# Gallus gallus MAOB – Amine oxidase [A0A1D5PI43]

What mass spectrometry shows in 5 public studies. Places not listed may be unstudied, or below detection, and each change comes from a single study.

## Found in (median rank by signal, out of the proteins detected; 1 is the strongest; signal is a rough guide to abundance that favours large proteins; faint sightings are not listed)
brain — rank 750 of 6300 (1 study)
bursa of Fabricius (Gallus gallus with Reticuloendotheliosis virus) — rank 2100 of 5600 (1 study)
liver — rank 2900 of 5300 (1 study)
chondrogenic micromass culture — rank 3400 of 5900 (1 study)
midbrain — rank 3700 of 5800 (1 study)